# YIPF5 (Protein YIPF5) in Homo sapiens (entries 1 to 233 of 466)

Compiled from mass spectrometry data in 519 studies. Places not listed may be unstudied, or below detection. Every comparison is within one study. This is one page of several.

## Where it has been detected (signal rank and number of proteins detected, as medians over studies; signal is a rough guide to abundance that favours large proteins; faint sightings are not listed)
• HCC1937 cells [#530 of 4100 (1 study)]
• MDA-MB-415 cells [#550 of 4000 (1 study)]
• telencephalic organoids [#680 of 5900 (1 study)]
• jejunal enterocytes [#780 of 6200 (1 study)]
• IMR-90 cells [#880 of 7500 (1 study)]
• double-positive cells [#870 of 5800 (1 study)]
• neurons [#900 of 5800 (1 study)]
• PEO1 cells [#990 of 6300 (1 study)]
• iPSC-derived dopaminergic neurons [#1300 of 8800 (1 study)]
• myotubes [#1000 of 4800 (1 study)]
• U-87 MG cells [#1400 of 7400 (3 studies, 1200 to 3400)]
• jejunal enteroids [#1400 of 6700 (1 study)]
• articular chondrocytes [#1400 of 7200 (1 study)]
• PSN1 cells [#1600 of 8900 (1 study)]
• HUVEC [#1700 of 8500 (3 studies, 1000 to 2900)]
• jejunal mucosa [#1400 of 6400 (1 study)]
• blood outgrowth endothelial cells [#1700 of 8300 (1 study)]
• skin fibroblasts [#1200 of 4400 (7 studies, 550 to 2400)]
• Flp-In T-REx 293 cells [#1700 of 8300 (1 study)]
• glioma stem cells [#1600 of 7000 (3 studies, 1200 to 3400)]
• dermal fibroblasts [#1400 of 5700 (8 studies, middle half 900 to 2100)]
• HFF-1 cells (Homo sapiens with Monkeypox virus) [#1100 of 3000 (1 study)]
• hepatic stellate cells [#1500 of 6400 (1 study)]
• kidney organoids [#1300 of 4200 (1 study)]
• HFF-1 cells (Homo sapiens with Human betaherpesvirus 5) [#1400 of 5100 (1 study)]
• A549-ACE2 cells (Homo sapiens with Severe acute respiratory syndrome-related coronavirus) [#1500 of 5700 (1 study)]
• bone marrow plasma cells [#1300 of 3900 (1 study)]
• AC16 cells [#1600 of 6500 (2 studies, 1500 to 1800)]
• induced pluripotent stem cells [#1800 of 7900 (6 studies, 920 to 5000)]
• OV231 cells [#1800 of 7200 (1 study)]
• HFF-1 cells [#1500 of 4700 (4 studies, 1200 to 1800)]
• aortic endothelial cells [#1700 of 6100 (2 studies, 710 to 2700)]
• T24 cells [#1700 of 6100 (2 studies, 580 to 2800)]
• granulosa cells [#1500 of 4600 (3 studies, 1400 to 1700)]
• liver endothelial cells [#2000 of 8400 (1 study)]
• coronary artery endothelial cells [#1600 of 4800 (1 study)]
• 2-cell embryo [#1800 of 6100 (1 study)]
• KGN cells [#1500 of 4200 (2 studies, 1100 to 1800)]
• T47D cells [#1600 of 4800 (2 studies, 340 to 2800)]
• astrocytes [#1600 of 4800 (2 studies, 920 to 2300)]
• OVCAR-3 cells [#2200 of 8700 (2 studies, 1100 to 3200)]
• endothelial colony forming cells [#2200 of 8300 (1 study)]
• SK-N-BE(2) cells [#1900 of 6600 (2 studies, 580 to 3300)]
• DAOY cells [#2000 of 7000 (1 study)]
• cytotrophoblast progenitor cells [#1300 of 2900 (1 study)]
• CD4+ T cells [#2100 of 7700 (2 studies, 2000 to 2200)]
• A431 cells [#1900 of 6200 (2 studies, 800 to 3000)]
• patient-derived tumoroids [#2000 of 6600 (1 study)]
• EA.hy926 cells [#2200 of 7900 (2 studies, 1600 to 2800)]
• iPSC-derived midbrain progenitor cells [#2000 of 6700 (1 study)]
• blastocyst [#1900 of 5800 (1 study)]
• iPSC-derived cardiomyocytes [#2000 of 6500 (3 studies, 820 to 4800)]
• induced hepatocytes [#1900 of 5900 (1 study)]
• limbal epithelial stem cells [#1600 of 4100 (1 study)]
• SNU-423 cells [#2000 of 6600 (1 study)]
• H441 cells [#2200 of 7600 (3 studies, 1400 to 4700)]
• LX-2 cells [#2200 of 7300 (2 studies, 1600 to 2800)]
• intestinal organoid monolayers (Homo sapiens with microbial community) [#2000 of 6300 (1 study)]
• bone marrow mesenchymal stromal cells [#1800 of 4800 (2 studies, 1600 to 2000)]
• valve interstitial cells [#2300 of 7600 (1 study)]
• fibroblasts [#2000 of 5700 (4 studies, 890 to 4100)]
• brain endothelial cells [#2400 of 8500 (1 study)]
• bronchoalveolar lavage fluid [#1800 of 4600 (1 study)]
• glioblastoma [#2400 of 8300 (2 studies, 1500 to 3300)]
• cardiac endothelial cells [#2500 of 8400 (1 study)]
• SCC-25 cells [#1500 of 3300 (1 study)]
• exocrine pancreas [#2100 of 5800 (2 studies, 1200 to 3000)]
• RPE1 cells [#2000 of 5100 (2 studies, 1400 to 2500)]
• microglia [#2300 of 7200 (1 study)]
• iPSC-derived neurons [#2300 of 6900 (5 studies, 840 to 2900)]
• H1299 cells [#2400 of 7500 (2 studies, 1900 to 2900)]
• lung endothelial cells [#2600 of 8500 (1 study)]
• WI-38 cells [#1400 of 2500 (1 study)]
• hepatocyte spheroids [#1600 of 3100 (1 study)]
• neural stem cells [#2600 of 8400 (2 studies, 1500 to 3700)]
• kidney endothelial cells [#2600 of 8500 (1 study)]
• T cells [#2100 of 5300 (2 studies, 2000 to 2100)]
• MEG-01 cells [#2500 of 7300 (2 studies, 1600 to 3300)]
• frontal cortex [#1900 of 4100 (1 study)]
• umbilical vein endothelial cells [#2200 of 5900 (3 studies, 2200 to 2300)]
• aortic smooth muscle cells [#2100 of 5300 (1 study)]
• A673 cells [#2300 of 6300 (1 study)]
• prostate cancer organoids [#2500 of 7100 (1 study)]
• neural progenitor cells [#2500 of 7300 (3 studies, 1100 to 4800)]
• germinal vesicle oocytes [#2300 of 6000 (1 study)]
• pancreatic stellate cells [#1900 of 4200 (1 study)]
• iPSC-derived astrocytes [#2500 of 6900 (3 studies, 2000 to 3100)]
• T-REx-293 cells [#2800 of 8900 (1 study)]
• iPSC-derived astrocytes (Homo sapiens with JC polyomavirus) [#2600 of 7600 (1 study)]
• EGI-1 cells [#2300 of 5800 (1 study)]
• U2OS cells [#2500 of 7000 (8 studies, middle half 2100 to 3000)]
• A549 cells (Homo sapiens with Severe acute respiratory syndrome coronavirus 2) [#2300 of 5500 (2 studies, 1800 to 2800)]
• SK-MEL-28 cells [#2500 of 7000 (2 studies, 1600 to 3500)]
• cholangiocytes [#2700 of 7500 (1 study)]
• N/TERT-1 keratinocytes [#2600 of 6900 (1 study)]
• fibroblasts (Homo sapiens with Murine respirovirus) [#2700 of 7300 (1 study)]
• mesenchymal stem cells [#2200 of 5100 (2 studies, 460 to 4000)]
• cardiac fibroblasts [#1800 of 3200 (2 studies, 1300 to 2200)]
• MCF10A cells [#2700 of 7300 (4 studies, 2500 to 4300)]
• myoblasts [#1800 of 3400 (1 study)]
• H4 neuroglioma cells [#1900 of 3500 (1 study)]
• iPSC-derived cardiac cells [#2600 of 6800 (1 study)]
• liver sinusoidal endothelial cells [#2700 of 6800 (1 study)]
• OVCAR-8 cells [#2500 of 6000 (1 study)]
• hepatocyte-like cells [#1800 of 3300 (1 study)]
• myoblasts (Homo sapiens with Zika virus) [#1800 of 3300 (1 study)]
• mature monocyte-derived dendritic cells (Homo sapiens with human herpesvirus 2) [#2000 of 3800 (1 study)]
• DKFZ-BT66 cells [#2500 of 5700 (1 study)]
• mature monocyte-derived dendritic cells [#2000 of 3800 (1 study)]
• esophagus [#2600 of 6000 (1 study)]
• CD8+ CAR-T cells [#2600 of 6400 (1 study)]
• colorectal tumor [#3300 of 10000 (1 study)]
• SKOV3-IP1 cells [#2600 of 6300 (1 study)]
• fibroblasts (Homo sapiens with human cytomegalovirus) [#2700 of 6600 (1 study)]
• glioblastoma primary cells [#1900 of 3200 (1 study)]
• astrocytes (Homo sapiens with Human immunodeficiency virus 1 with Severe acute respiratory syndrome coronavirus 2) [#2500 of 5600 (1 study)]
• A549-ACE2 cells (Homo sapiens with Severe acute respiratory syndrome coronavirus 2) [#2500 of 5400 (2 studies, 1600 to 3300)]
• hepatocytes [#2400 of 5100 (3 studies, 1700 to 2900)]
• HT-1080 cells [#2700 of 6600 (4 studies, 1600 to 4000)]
• Calu-3 cells [#2900 of 7400 (2 studies, 2600 to 3200)]
• BE(2)-C cells [#2900 of 7400 (1 study)]
• A549-ACE2 cells [#2500 of 5400 (2 studies, 1700 to 3300)]
• skeletal muscle myotubes [#2000 of 3600 (1 study)]
• meibomian gland carcinoma cells [#2100 of 3800 (1 study)]
• placenta barrier model [#2900 of 7000 (1 study)]
• HepG2 cells [#2900 of 7200 (15 studies, middle half 2200 to 3500)]
• THP-1 macrophages [#2600 of 5500 (3 studies, 760 to 3600)]
• monocyte-derived mature dendritic cells [#2200 of 3900 (1 study)]
• Panc-1 cells [#2900 of 7200 (4 studies, 2100 to 4600)]
• HMy2.C1R cells [#3100 of 7700 (1 study)]
• pancreatic duct-like organoids [#2500 of 5200 (2 studies, 2200 to 2800)]
• NCI-H1650 cells [#2000 of 3300 (1 study)]
• pericytes [#2800 of 6500 (1 study)]
• bronchial epithelial cells [#2600 of 5500 (1 study)]
• keratinocytes [#2100 of 3700 (2 studies, 2000 to 2300)]
• monocyte-derived mature dendritic cells (Homo sapiens with Human alphaherpesvirus 2) [#2200 of 3900 (1 study)]
• monocyte-derived macrophages [#2700 of 5800 (4 studies, 2500 to 3900)]
• bone marrow mesenchymal stem cells [#3000 of 7100 (1 study)]
• primary hepatocytes [#2600 of 5400 (2 studies, 2100 to 3100)]
• bone marrow stromal stem cells [#2200 of 3700 (1 study)]
• OV81.2 cells [#3000 of 7200 (1 study)]
• pancreatic islets [#3000 of 6900 (1 study)]
• HMC3 cells [#3200 of 8100 (2 studies, 1800 to 4700)]
• Calu-3 cells (Homo sapiens with Severe acute respiratory syndrome coronavirus 2) [#3100 of 7400 (4 studies, 1900 to 3800)]
• RD cells [#3200 of 7700 (2 studies, 3100 to 3300)]
• SaOS-2 cells [#3000 of 7000 (1 study)]
• SK-MEL-2 cells [#2900 of 6600 (1 study)]
• embryonic stem cells [#3100 of 7100 (2 studies, 1400 to 4700)]
• hepatic progenitor cells [#2100 of 3400 (1 study)]
• ERα-CALUX cells [#2500 of 4700 (1 study)]
• bronchial epithelial cells (Homo sapiens with Severe acute respiratory syndrome-related coronavirus) [#2700 of 5400 (1 study)]
• TIG-3 cells [#3000 of 6700 (1 study)]
• prostate tumor orthograft (Homo sapiens with Mus musculus) [#2000 of 3000 (1 study)]
• medulloblastoma [#3400 of 8200 (1 study)]
• astrocytes (Homo sapiens with Severe acute respiratory syndrome coronavirus 2) [#2800 of 5600 (1 study)]
• synovial fibroblasts [#2900 of 6000 (1 study)]
• HEK293T cells [#3000 of 6700 (14 studies, middle half 2400 to 4100)]
• Jurkat cells [#3100 of 7000 (6 studies, 840 to 4300)]
• HaCaT cells [#3400 of 8400 (3 studies, 3100 to 3600)]
• MIA PaCa-2 cells [#3100 of 6800 (3 studies, 3000 to 3700)]
• medulloblastoma tumor [#3400 of 8300 (1 study)]
• prostate cancer cells [#3400 of 8400 (2 studies, 3200 to 3600)]
• MCF-7 cells [#3200 of 7300 (10 studies, middle half 2400 to 4200)]
• blood [#2200 of 3400 (1 study)]
• pancreatic neuroendocrine neoplasm [#3200 of 7000 (1 study)]
• gastric cancer cell lines [#3300 of 7500 (1 study)]
• bile duct [#2600 of 4600 (1 study)]
• WM239A cells [#3200 of 7200 (1 study)]
• NB1 cells [#3500 of 8300 (2 studies, 3200 to 3700)]
• MV4-11 cells [#3200 of 7000 (4 studies, 1100 to 4200)]
• monocyte-derived mature dendritic cells (Homo sapiens with Human alphaherpesvirus 1) [#2400 of 3900 (1 study)]
• Huh7 cells [#3300 of 7600 (7 studies, 760 to 4700)]
• cerebral organoids [#3300 of 7200 (4 studies, 3000 to 4100)]
• trophoblast stem cells [#2800 of 5200 (2 studies, 2600 to 3000)]
• iPSC-derived macrophages [#3100 of 6400 (2 studies, 1900 to 4300)]
• Ishikawa cells [#2900 of 5400 (2 studies, 2000 to 3700)]
• colon [#2900 of 5600 (2 studies, 2600 to 3300)]
• pericytes (Homo sapiens with Human immunodeficiency virus 1 with Severe acute respiratory syndrome coronavirus 2) [#3200 of 6500 (1 study)]
• Huh7 cells (Homo sapiens with MERS coronavirus) [#3300 of 6900 (1 study)]
• SH-SY5Y cells [#3400 of 7500 (8 studies, middle half 2600 to 3900)]
• BT-20 cells [#3100 of 6000 (2 studies, 790 to 5400)]
• stem cell-derived cardiomyocyte aggregates [#2500 of 4000 (1 study)]
• leukemic stem/progenitor cells [#3500 of 7800 (1 study)]
• brain microvascular endothelial cells [#2800 of 5100 (4 studies, 1300 to 3000)]
• CD4+ CAR-T cells [#2900 of 5100 (1 study)]
• iPSC-derived myoblasts [#3000 of 5700 (1 study)]
• K562 cells [#3300 of 6700 (8 studies, middle half 2700 to 3900)]
• A549 cells [#3300 of 6900 (16 studies, middle half 2400 to 3900)]
• DLD-1 cells [#3600 of 7800 (4 studies, 1400 to 3800)]
• induced neurons [#3300 of 6500 (2 studies, 1300 to 5200)]
• PC-3 cells [#3300 of 6400 (7 studies, 700 to 3500)]
• HepAD38 cells [#2700 of 4400 (1 study)]
• HaCaT cells (Homo sapiens with Human alphaherpesvirus 1) [#3100 of 5800 (1 study)]
• diffuse intrinsic pontine glioma cells [#2500 of 3800 (1 study)]
• MRC-5 cells (Homo sapiens with Simian adenovirus Y25 with Severe acute respiratory syndrome coronavirus 2) [#3200 of 5900 (1 study)]
• HSMM-C3 cells [#2600 of 4100 (1 study)]
• CaOV3 cells [#2900 of 5000 (1 study)]
• AMO-1 cells [#3000 of 5300 (1 study)]
• MDA-MB-231 cells [#3100 of 5600 (10 studies, middle half 2200 to 3800)]
• SK-HEP-1 cells [#2500 of 3600 (1 study)]
• Hep3B2.1-7 cells [#3400 of 6600 (1 study)]
• HAP1 cells [#3500 of 7100 (7 studies, 3100 to 4800)]
• neuroblastoma cells [#2600 of 3800 (1 study)]
• OVSAHO cells [#2900 of 5000 (1 study)]
• HEK293 cells [#3500 of 7100 (22 studies, middle half 2300 to 3800)]
• Huh7 cells (Homo sapiens with SARS coronavirus) [#3300 of 6500 (1 study)]
• U251 cells [#3000 of 5200 (3 studies, 2300 to 3600)]
• A375 cells [#3400 of 6500 (6 studies, 2800 to 4400)]
• MNT-1 cells [#3200 of 5800 (2 studies, 2100 to 4300)]
• JeKo-1 cells [#3100 of 5500 (1 study)]
• SW1463 cells [#3900 of 8600 (1 study)]
• skin-derived mast cells [#2700 of 4100 (1 study)]
• bronchial epithelial cells (Homo sapiens with Severe acute respiratory syndrome coronavirus 2) [#3100 of 5400 (1 study)]
• ovarian tumor [#3800 of 8100 (2 studies, 3200 to 4400)]
• KCNR cells [#4000 of 8700 (1 study)]
• GAMG cells [#3500 of 7000 (2 studies, 3300 to 3800)]
• LPS141 cells [#3500 of 6600 (1 study)]
• pericytes (Homo sapiens with Severe acute respiratory syndrome coronavirus 2) [#3400 of 6500 (1 study)]
• MOLT-4 cells [#3300 of 6100 (1 study)]
• Caco-2 cells (Homo sapiens with Severe acute respiratory syndrome coronavirus 2) [#3300 of 5900 (2 studies, 2800 to 3800)]
• Caco-2 cells [#3000 of 4900 (4 studies, 2800 to 3800)]
• liver [#3000 of 5000 (10 studies, middle half 2600 to 3200)]
• midbrain organoids [#3400 of 6300 (1 study)]
• HT-29 cells [#4200 of 9400 (2 studies, 3800 to 4600)]
• NCI-H2030 cells [#3200 of 5600 (2 studies, 2200 to 4300)]
• SW480 cells [#3800 of 7900 (5 studies, 1300 to 5600)]
• MRC-5 cells [#3300 of 5900 (1 study)]
• NCI-H292 cells [#3400 of 6000 (1 study)]
• white matter [#3600 of 6900 (1 study)]
• pancreatic tumor [#4000 of 8200 (2 studies, 3400 to 4500)]
• cortical organoids [#3100 of 4900 (1 study)]
• cardiac organoids [#3200 of 5200 (2 studies, 2200 to 4200)]
• A375R cells [#3300 of 5600 (1 study)]